== NuA3 HAT complex component PDP3 (PDP3), Saccharomyces cerevisiae ==

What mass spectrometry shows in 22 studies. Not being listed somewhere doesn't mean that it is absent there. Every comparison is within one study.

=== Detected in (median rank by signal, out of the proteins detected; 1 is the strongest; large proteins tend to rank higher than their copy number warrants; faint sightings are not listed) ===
cultured cells [#2100 of 3900 (18 studies, middle half 1700 to 2400)]

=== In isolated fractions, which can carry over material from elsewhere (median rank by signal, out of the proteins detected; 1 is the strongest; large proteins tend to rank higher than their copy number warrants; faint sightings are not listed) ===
cultured cells, nucleus [#450 of 3400 (1 study)]
cultured cells, chromatin [#830 of 4300 (2 studies, 730 to 920)]
cultured cells, crude membranes [#800 of 3500 (1 study)]

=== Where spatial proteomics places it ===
nucleus [yeast cells]

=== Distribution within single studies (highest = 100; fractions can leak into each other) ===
fractions of cultured cells: crude membranes 100, whole 55, ER membranes, Rtn1 immunoisolation 30, carbonate-washed membranes 18
fractions of cultured cells: 78,000 g pellet 100, 24,000 g pellet 79, 12,000 g pellet 61, 6,000 g pellet 59, down to cytosol 24

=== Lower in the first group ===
Zeocin vs untreated, in wild-type cells [chromatin fraction of alpha-factor G1-arrested Saccharomyces cerevisiae cells]: 2.2x (n=3)

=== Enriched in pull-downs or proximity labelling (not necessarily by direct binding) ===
Sgo1-FLAG pull-down vs untagged control [anti-FLAG pull-downs of Sgo1-6His-3FLAG from benomyl-arrested Saccharomyces cerevisiae cells vs anti-FLAG pull-downs of untagged Sgo1 from benomyl-arrested Saccharomyces cerevisiae cells]: 2.1x (n=5)